Mus musculus Bend5 (BEN domain-containing protein 5)

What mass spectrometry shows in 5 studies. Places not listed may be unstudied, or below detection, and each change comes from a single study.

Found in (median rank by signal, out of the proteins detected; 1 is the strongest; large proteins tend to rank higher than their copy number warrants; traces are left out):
mini-oocytes — #3500 of 6000 (1 study)
CD8+ T cells — #4000 of 7700 (1 study)
B cells — #4100 of 7500 (1 study)
kidney tubules — #4500 of 6600 (1 study)

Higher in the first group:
anti-CD40 + IL-4 (40 h) vs naive [B cells purified from lymph nodes of adult C57BL/6 mice]: 1.9x (n=3)

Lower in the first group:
activated vs naive [primary B cells from mouse lymph nodes]: 1.5x (n=3)
TLR9 ligand added vs none, in wild-type B cells stimulated with anti-IgM and anti-CD40 [splenic CD23+ B cells from mice, purified and stimulated in vitro]: 1.5x (n=4)
TLR9 ligand added vs none, in Rock1 knockout B cells stimulated with anti-IgM and anti-CD40 [splenic CD23+ B cells from mice, purified and stimulated in vitro]: 1.4x (n=4)
anti-IgM (40 h) vs naive [B cells purified from lymph nodes of adult C57BL/6 mice]: 8.8x (n=3)
anti-IgM + anti-CD40 (40 h) vs naive [B cells purified from lymph nodes of adult C57BL/6 mice]: 5x (n=3)
anti-IgM + anti-CD40 + IL-4 (40 h) vs naive [B cells purified from lymph nodes of adult C57BL/6 mice]: 2.1x (n=3)